Uncharacterized carboxylesterase nap (nap), Bacillus subtilis

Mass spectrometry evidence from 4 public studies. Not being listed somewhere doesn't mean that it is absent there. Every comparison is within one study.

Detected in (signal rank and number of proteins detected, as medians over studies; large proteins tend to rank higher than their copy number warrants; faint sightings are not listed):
cultured cells — rank 950 of 1600 (3 studies, 870 to 1000)
pellicle biofilm — rank 1600 of 2500 (1 study)

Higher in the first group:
pellicle biofilm of Bacillus subtilis NCIB 3610 | 20 h vs 8 h of biofilm growth | 1.7x (n=3)
pellicle biofilm of Bacillus subtilis NCIB 3610 | 32 h vs 8 h of biofilm growth | 2.1x (n=3)